**Homo sapiens OCIAD2 (OCIA domain-containing protein 2) (entries 1 to 252 of 757)**

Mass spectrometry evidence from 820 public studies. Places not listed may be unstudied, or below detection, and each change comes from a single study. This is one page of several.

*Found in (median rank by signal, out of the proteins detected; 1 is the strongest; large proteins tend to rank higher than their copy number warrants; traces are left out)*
* neurons: no. 190 of 5800 (1 study)
* amniotic fluid cells: no. 130 of 2700 (1 study)
* glioblastoma primary cells: no. 160 of 3200 (1 study)
* low-grade serous ovarian carcinoma cell lines: no. 240 of 5500 (1 study)
* double-positive cells: no. 260 of 5800 (1 study)
* U251 cells: no. 320 of 5400 (3 studies, 280 to 850)
* limbal epithelial stem cells: no. 280 of 4100 (1 study)
* H441 cells: no. 390 of 7600 (3 studies, 380 to 1000)
* CuFi-5 cells: no. 300 of 3700 (1 study)
* JHOC-5 cells: no. 450 of 6900 (2 studies, 400 to 500)
* neuroepithelial stem cells: no. 310 of 3200 (1 study)
* astrocytes (Homo sapiens with Human immunodeficiency virus 1 with Severe acute respiratory syndrome coronavirus 2): no. 420 of 5600 (1 study)
* BT12 cells: no. 280 of 2400 (1 study)
* bronchial epithelial cells (Homo sapiens with Severe acute respiratory syndrome coronavirus 2): no. 440 of 5400 (1 study)
* BT40 cells: no. 420 of 4600 (1 study)
* OE33 cells: no. 420 of 4600 (2 studies, 250 to 590)
* bronchial epithelial cells: no. 430 of 4600 (2 studies, 420 to 430)
* EGI-1 cells: no. 480 of 5800 (1 study)
* astrocytes (Homo sapiens with Severe acute respiratory syndrome coronavirus 2): no. 480 of 5600 (1 study)
* PEO1 cells: no. 520 of 6300 (1 study)
* bronchial epithelial cells (Homo sapiens with Severe acute respiratory syndrome-related coronavirus): no. 490 of 5400 (1 study)
* QH cells: no. 400 of 3500 (1 study)
* bile duct: no. 470 of 4600 (1 study)
* skin organoid epidermis: no. 620 of 7100 (1 study)
* patient-derived tumoroids: no. 600 of 6600 (1 study)
* NUGC-4 cells: no. 370 of 2300 (1 study)
* jejunal enterocytes: no. 610 of 6200 (1 study)
* proximal tubular epithelial cells: no. 620 of 6400 (1 study)
* BPH1 cells: no. 310 of 1600 (1 study)
* Merkel cell carcinoma xenograft tumor (Homo sapiens with Mus musculus): no. 820 of 11000 (1 study)
* MCF7 and T47D cells: no. 690 of 7400 (1 study)
* astrocytes: no. 560 of 4800 (2 studies, 320 to 810)
* kidney cortex: no. 560 of 4600 (2 studies, 520 to 600)
* intracellular in epithelial cells (Pseudomonas aeruginosa with Homo sapiens): no. 540 of 4200 (1 study)
* N/TERT-1 keratinocytes: no. 700 of 6900 (1 study)
* SU.86.86 cells: no. 750 of 7900 (1 study)
* lung adenocarcinoma cells: no. 740 of 7100 (2 studies, 690 to 790)
* lung microvascular endothelial cells: no. 610 of 4600 (1 study)
* BxPC-3 cells: no. 530 of 3300 (3 studies, 520 to 780)
* gingival epithelial cells: no. 310 of 1100 (1 study)
* pancreatic tumor epithelium: no. 520 of 3200 (1 study)
* DAOY cells: no. 710 of 5900 (2 studies, 370 to 1000)
* HBLAK cells: no. 470 of 2400 (1 study)
* head and neck squamous cell carcinoma tumor: no. 920 of 9200 (1 study)
* UMRC-2 cells: no. 470 of 2400 (1 study)
* RCC4 cells: no. 780 of 6300 (1 study)
* U-87 MG cells: no. 710 of 5200 (4 studies, 420 to 1400)
* intrahepatic cholangiocarcinoma cell lines: no. 520 of 2700 (1 study)
* glioma stem cells: no. 880 of 7000 (3 studies, 800 to 1300)
* colorectal cancer organoids: no. 830 of 6200 (3 studies, 470 to 2300)
* Calu-3 cells: no. 930 of 7400 (2 studies, 380 to 1500)
* OVCAR-3 cells: no. 930 of 7300 (3 studies, 700 to 1200)
* Calu-3 cells (Homo sapiens with Severe acute respiratory syndrome coronavirus 2): no. 940 of 7400 (4 studies, 420 to 1200)
* iPSC-derived endothelial cells: no. 900 of 6700 (1 study)
* telencephalic organoids: no. 860 of 5900 (1 study)
* blood outgrowth endothelial cells: no. 1000 of 8300 (1 study)
* GAMG cells: no. 950 of 7000 (2 studies, 740 to 1200)
* HPAC cells: no. 570 of 2400 (3 studies, 370 to 1200)
* gastric cancer cell lines: no. 1000 of 7500 (1 study)
* MKN45 cells: no. 580 of 2400 (1 study)
* KM12C cells: no. 980 of 6800 (1 study)
* organotypic epidermis: no. 980 of 6700 (1 study)
* RPTEC/TERT1 cells: no. 700 of 3300 (2 studies, 470 to 930)
* NIH:OVCAR-3 cells: no. 850 of 4900 (1 study)
* epidermal keratinocytes: no. 570 of 2100 (2 studies, 240 to 900)
* kidney tubular epithelial cells: no. 1200 of 9200 (1 study)
* ChiPS4 cells: no. 780 of 3900 (1 study)
* SNU-423 cells: no. 1000 of 6600 (1 study)
* HCC827 cells: no. 850 of 4500 (2 studies, 530 to 1200)
* SW1710 cells: no. 640 of 2500 (1 study)
* kidney: no. 710 of 3100 (8 studies, middle half 540 to 880)
* NCI-H660 cells: no. 1300 of 9500 (1 study)
* LS180 cells: no. 1400 of 11000 (1 study)
* SNU-C5 cells (Homo sapiens with Escherichia coli): no. 1300 of 9100 (1 study)
* mobilized peripheral blood CD34+ cells: no. 1200 of 8300 (1 study)
* HK-2 cells (Homo sapiens with Severe acute respiratory syndrome coronavirus 2): no. 880 of 4300 (1 study)
* induced regulatory T cells: no. 800 of 3500 (1 study)
* HPAF-II cells: no. 850 of 3800 (2 studies, 810 to 900)
* jejunal mucosa: no. 1100 of 6400 (1 study)
* DKFZ-BT40 cells: no. 1000 of 5600 (1 study)
* SF188 cells: no. 740 of 2800 (1 study)
* thyroid: no. 660 of 2200 (1 study)
* hepatocytes: no. 840 of 3500 (7 studies, 520 to 1000)
* iPSC-derived astrocytes: no. 1200 of 6800 (4 studies, 620 to 3400)
* SNU-C5 cells: no. 1300 of 8000 (1 study)
* valve interstitial cells: no. 1200 of 7600 (1 study)
* SaOS-2 cells: no. 1100 of 5400 (2 studies, 870 to 1300)
* U2OS cells: no. 1000 of 4800 (20 studies, middle half 590 to 1300)
* HCT-15 cells: no. 1100 of 5900 (2 studies, 540 to 1700)
* CD4+ T cells: no. 1300 of 7700 (2 studies, 680 to 1900)
* BE(2)-C cells: no. 1200 of 7400 (1 study)
* LS1034 cells: no. 1300 of 7900 (1 study)
* ARPE-19 cells: no. 1200 of 6600 (2 studies, 960 to 1400)
* OKF6/TERT1 cells: no. 940 of 4100 (1 study)
* induced pluripotent stem cells: no. 1200 of 7200 (17 studies, middle half 960 to 1600)
* ES-2 cells: no. 1000 of 4800 (1 study)
* hepatocyte-like cells: no. 840 of 3300 (1 study)
* CFPAC-1 cells: no. 700 of 2200 (2 studies, 670 to 720)
* SK-OV-3 cells: no. 980 of 4400 (4 studies, 680 to 1500)
* HT-29 cells: no. 1300 of 7100 (6 studies, 110 to 2400)
* H1975 cells: no. 820 of 3000 (1 study)
* HEK293A cells: no. 990 of 4400 (1 study)
* MFM223 and MDA-MB-231 cells: no. 1300 of 6900 (1 study)
* rectal cancer: no. 960 of 4000 (1 study)
* EA.hy926 cells: no. 1400 of 7900 (2 studies, 1200 to 1500)
* hepatocyte spheroids: no. 870 of 3200 (3 studies, 590 to 1100)
* pancreatic β-like cell spheroids: no. 760 of 2400 (1 study)
* podocytes: no. 800 of 2700 (2 studies, 650 to 960)
* Capan-2 cells: no. 770 of 2400 (3 studies, 740 to 830)
* RKO cells: no. 1200 of 5600 (8 studies, middle half 960 to 1400)
* HPDE cells: no. 790 of 2500 (1 study)
* primary hepatocytes: no. 1100 of 4900 (3 studies, 920 to 1400)
* HUVEC: no. 1300 of 6300 (6 studies, 350 to 2900)
* LNCaP cells: no. 1200 of 6000 (7 studies, 1000 to 1400)
* MKL-1 cells (Homo sapiens with Merkel cell polyomavirus): no. 1000 of 3900 (1 study)
* RERF-LC-KJ cells: no. 920 of 3300 (1 study)
* AsPC-1 cells: no. 1100 of 4600 (2 studies, 770 to 1400)
* OE19 cells: no. 920 of 3200 (1 study)
* PL45 cells: no. 810 of 2500 (1 study)
* LS174T cells: no. 1100 of 4700 (2 studies, 580 to 1700)
* N/TERT keratinocytes: no. 1100 of 4700 (1 study)
* HT-1080 cells: no. 1300 of 6600 (4 studies, 1100 to 1400)
* pancreatic tumor: no. 1200 of 5100 (4 studies, 1100 to 2000)
* liver: no. 1100 of 4800 (17 studies, middle half 960 to 1400)
* myotubes: no. 1200 of 4800 (1 study)
* iPSC-derived cardiomyocyte differentiation culture: no. 1100 of 4400 (1 study)
* LPS141 cells: no. 1400 of 6600 (1 study)
* coronary artery smooth muscle cells: no. 1100 of 4000 (1 study)
* liver metastasis: no. 1400 of 7000 (1 study)
* liver microtissues: no. 600 of 1300 (1 study)
* AGS cells: no. 1200 of 5300 (3 studies, 720 to 1700)
* NBL-S cells: no. 1100 of 3900 (1 study)
* iPSC-derived neurons: no. 1400 of 6600 (5 studies, 850 to 2200)
* esophagus: no. 1300 of 5900 (2 studies, 1200 to 1400)
* induced neurons: no. 1400 of 7000 (4 studies, 520 to 3500)
* cardiac endothelial cells: no. 1600 of 8400 (1 study)
* HCCLM3 cells: no. 1300 of 5800 (1 study)
* HPNE cells: no. 1200 of 4900 (1 study)
* cancer cell lines: no. 1400 of 6600 (1 study)
* MCF10A cells: no. 1400 of 6000 (8 studies, middle half 1100 to 1700)
* terminal ileum: no. 690 of 1500 (1 study)
* coronary artery endothelial cells: no. 1200 of 4700 (3 studies, 970 to 1300)
* NT2 cells: no. 1400 of 6100 (2 studies, 1200 to 1500)
* luminal progenitor cells: no. 1400 of 5800 (1 study)
* jejunal enteroids: no. 1500 of 6700 (1 study)
* CaOV3 cells: no. 1300 of 5000 (1 study)
* DU145 cells: no. 1500 of 6200 (2 studies, 580 to 2300)
* A-498 cells: no. 1400 of 5300 (2 studies, 1300 to 1400)
* T24 cells: no. 1400 of 5700 (3 studies, 940 to 1500)
* epithelial cells: no. 1000 of 2900 (1 study)
* liver spheroids: no. 1100 of 3700 (2 studies, 680 to 1600)
* prostate cancer cells: no. 1700 of 8400 (2 studies, 600 to 2900)
* nasal epithelium ALI culture: no. 1200 of 4300 (1 study)
* T2 cells: no. 1300 of 4700 (1 study)
* intestinal organoid monolayers (Homo sapiens with microbial community): no. 1500 of 6300 (1 study)
* SW620 cells: no. 1400 of 5000 (6 studies, 780 to 1900)
* RPE1 cells: no. 1300 of 4600 (3 studies, 1100 to 1400)
* keratinocytes: no. 1200 of 4100 (6 studies, 220 to 2500)
* 143B cells: no. 1300 of 4500 (1 study)
* Ishikawa cells: no. 1400 of 5400 (2 studies, 1200 to 1600)
* TT cells: no. 1700 of 8100 (1 study)
* Hep3B2.1-7 cells: no. 1600 of 6600 (1 study)
* HCC1937 cells: no. 1200 of 4100 (1 study)
* A549 cells (Homo sapiens with Human adenovirus C serotype 5): no. 1500 of 5600 (1 study)
* EBC-1 cells: no. 1400 of 5000 (2 studies, 1200 to 1600)
* bladder cancer cell lines: no. 1400 of 4900 (1 study)
* nasal epithelium ALI culture (Homo sapiens with Severe acute respiratory syndrome coronavirus 2): no. 1300 of 4300 (1 study)
* epidermis of skin equivalent: no. 1200 of 3700 (1 study)
* HBEC3-KT cells: no. 1300 of 4600 (1 study)
* aortic endothelial cells: no. 1600 of 6100 (2 studies, 1200 to 2000)
* A431 cells: no. 1600 of 6200 (4 studies, 1300 to 2100)
* NT2-D1 cells: no. 1400 of 4800 (1 study)
* SK-HEP-1 cells: no. 1200 of 3600 (1 study)
* Hs 766T cells: no. 1100 of 2700 (1 study)
* JeKo-1 cells: no. 1500 of 5500 (1 study)
* Jurkat cells: no. 1600 of 5900 (18 studies, middle half 1300 to 2000)
* Panc 10.05 cells: no. 1500 of 5500 (1 study)
* KM12 cells: no. 1500 of 5500 (2 studies, 700 to 2300)
* SQ20B cells: no. 1200 of 3200 (1 study)
* ascending colon: no. 980 of 2300 (1 study)
* brain microvascular endothelial cells: no. 1400 of 4900 (5 studies, 1300 to 2800)
* A549 cells (Homo sapiens with Influenza A virus): no. 1800 of 7100 (4 studies, 1300 to 2500)
* internal thoracic artery endothelial cells: no. 1200 of 3000 (1 study)
* hippocampal graft (Homo sapiens with Mus musculus): no. 1900 of 7600 (1 study)
* SK-N-SH cells (Homo sapiens with Severe acute respiratory syndrome coronavirus 2): no. 1400 of 4600 (1 study)
* NB1 cells: no. 1900 of 8300 (2 studies, 1800 to 2100)
* C-28/I2 cells: no. 1300 of 3800 (1 study)
* AMO-1 cells: no. 1300 of 3900 (2 studies, 1200 to 1500)
* HSC-6 cells: no. 1200 of 3200 (1 study)
* lung endothelial cells: no. 2000 of 8500 (1 study)
* pancreatic duct-like organoids: no. 1500 of 5200 (2 studies, 1200 to 1900)
* SH-SY5Y cells: no. 1900 of 7500 (12 studies, middle half 1000 to 3500)
* HepaRG cells: no. 1000 of 2200 (3 studies, 800 to 1200)
* pericytes: no. 1800 of 6500 (1 study)
* LP-1 cells: no. 2000 of 8100 (1 study)
* HaCaT cells: no. 1700 of 5800 (5 studies, 540 to 1800)
* IMR-90 cells: no. 1900 of 7500 (1 study)
* UM-UC-3 cells: no. 1400 of 4100 (2 studies, 1300 to 1600)
* differentiated neurons: no. 1300 of 3200 (1 study)
* HD-MB03 cells: no. 1500 of 4300 (2 studies, 980 to 2000)
* GSC456 glioblastoma stem cells: no. 1900 of 7000 (1 study)
* BT-474 cells: no. 2000 of 7700 (2 studies, 1500 to 2500)
* ovarian tumor: no. 1900 of 7300 (3 studies, 1500 to 2500)
* RT-112 cells: no. 1200 of 2600 (1 study)
* kidney endothelial cells: no. 2100 of 8500 (1 study)
* VM-Cub-1 cells: no. 1100 of 2400 (1 study)
* endothelial cells: no. 1500 of 4300 (1 study)
* glioblastoma stem cells: no. 1200 of 2900 (2 studies, 1100 to 1300)
* brain organoids (Homo sapiens with Oropouche virus): no. 1700 of 5200 (1 study)
* SK-MEL-147 cells: no. 2000 of 8000 (1 study)
* SK-N-BE(2) cells: no. 1900 of 6600 (2 studies, 1600 to 2100)
* DKFZ-BT66 cells: no. 1700 of 5700 (1 study)
* proximal colon: no. 910 of 1600 (1 study)
* KM12SM cells: no. 1900 of 6700 (1 study)
* pericytes (Homo sapiens with Severe acute respiratory syndrome coronavirus 2): no. 1900 of 6500 (1 study)
* naive T cells: no. 1700 of 5400 (1 study)
* A549 cells: no. 1800 of 6300 (27 studies, middle half 1500 to 2300)
* MDA-MB-231 cells: no. 1600 of 4700 (27 studies, middle half 1200 to 2200)
* PC-3 cells: no. 1900 of 6400 (9 studies, middle half 1500 to 2100)
* 786-O cells: no. 940 of 1600 (3 studies, 320 to 1100)
* NCM460 cells: no. 860 of 1300 (1 study)
* iPSC-derived myoblasts: no. 1800 of 5700 (1 study)
* pancreatic stroma: no. 1100 of 2000 (1 study)
* MOLT-4 cells: no. 1800 of 5600 (2 studies, 1500 to 2000)
* breast tumor: no. 1400 of 3500 (2 studies, 1200 to 1600)
* cerebral organoids: no. 1900 of 6800 (5 studies, 1800 to 2400)
* VCaP cells: no. 1900 of 6300 (2 studies, 1800 to 1900)
* colon mucosa: no. 1600 of 4600 (2 studies, 1400 to 1800)
* liver endothelial cells: no. 2200 of 8400 (1 study)
* ACHN cells: no. 1400 of 3400 (1 study)
* HPB-ALL cells: no. 1400 of 3200 (1 study)
* IMR-32 cells: no. 1300 of 3200 (1 study)
* CD8+ CAR-T cells: no. 1900 of 6400 (1 study)
* Caki-2 cells: no. 1400 of 3300 (1 study)
* A549 cells (Homo sapiens with Severe acute respiratory syndrome coronavirus 2): no. 1500 of 4100 (4 studies, 930 to 1900)
* PSN1 cells: no. 2300 of 8900 (1 study)
* iPSC-derived midbrain dopaminergic neurons: no. 2000 of 6800 (2 studies, 1100 to 2800)
* SCaBER cells: no. 1800 of 5400 (1 study)
* A673 cells: no. 1900 of 5900 (2 studies, 1500 to 2300)
* tumor: no. 1900 of 6200 (1 study)
* distal colon: no. 980 of 1600 (1 study)
* Huh7 cells: no. 2000 of 6700 (4 studies, 1200 to 5100)
* metastatic tumor: no. 1100 of 2100 (1 study)
* HaCaT cells (Homo sapiens with Human alphaherpesvirus 1): no. 1900 of 5800 (1 study)
* colon organoids: no. 1800 of 5400 (2 studies, 1500 to 2100)
* prostate tumor xenograft: no. 960 of 1500 (1 study)
* SW480 cells: no. 2100 of 6900 (7 studies, 1000 to 3300)
* WaGa cells (Homo sapiens with Merkel cell polyomavirus): no. 1600 of 4200 (1 study)
* SUP-T1 cells: no. 1300 of 2700 (2 studies)
* enteroids: no. 2000 of 6300 (1 study)
* SK-N-BE(2) cells (Homo sapiens with Human alphaherpesvirus 3): no. 1900 of 5600 (1 study)
* A549-ACE2 cells: no. 1900 of 5700 (1 study)